mpc-2, Probable mitochondrial pyruvate carrier 2 in Caenorhabditis elegans

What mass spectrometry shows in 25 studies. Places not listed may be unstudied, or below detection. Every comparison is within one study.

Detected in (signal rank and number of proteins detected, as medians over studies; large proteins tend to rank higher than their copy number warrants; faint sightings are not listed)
gravid adult; rank 710 of 3400 (1 study)
whole body; rank 1200 of 5200 (6 studies, 700 to 2700)
intestine; rank 1000 of 2100 (1 study)
whole organism; rank 1600 of 4500 (5 studies, 770 to 2400)
L4 larva; rank 1500 of 3800 (2 studies, 1000 to 2000)
adult worm; rank 1200 of 2100 (1 study)
dauer larva; rank 1600 of 3100 (1 study)
larva; rank 1900 of 3300 (1 study)
gonad; rank 1700 of 2500 (1 study)
whole animal; rank 2600 of 5000 (3 studies, 1800 to 3100)
young adult; rank 2900 of 4900 (3 studies, 720 to 2900)

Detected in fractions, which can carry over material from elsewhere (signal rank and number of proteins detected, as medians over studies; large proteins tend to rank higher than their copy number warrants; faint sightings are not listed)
whole animal, insoluble fraction; rank 770 of 3900 (1 study)
whole animal, polysomes; rank 840 of 2900 (1 study)

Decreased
ufd-3 mutant vs wild type — whole Caenorhabditis elegans worms — 1.5x (n=3)
day 5 vs day 1 of adulthood, wild type — whole adult C. elegans worms — 2x (n=4)
day 15 vs day 1 of adulthood, wild type — whole adult C. elegans worms — 2.5x (n=4)
vhl-1(ok161) mutant vs wild type — young adult Caenorhabditis elegans worms — 2.1x (n=3)

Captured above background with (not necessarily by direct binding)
SUTU-7::TurboID pull-down vs rab-3 promoter TurboID control pull-down — streptavidin pull-downs from whole-worm lysates of Caenorhabditis elegans — 10x (n=3)
ENDU-2::EGFP pull-down vs control pull-down — anti-GFP immunoprecipitates from Caenorhabditis elegans animals — quantified only in ENDU-2 IP (n=2)

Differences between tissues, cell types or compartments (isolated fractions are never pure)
gonad vs intestine, single-worm tissue — Caenorhabditis elegans — 4.5x lower (n=6)
gonad vs intestine, tissue pooled from five worms — Caenorhabditis elegans — 4.7x lower (n=4)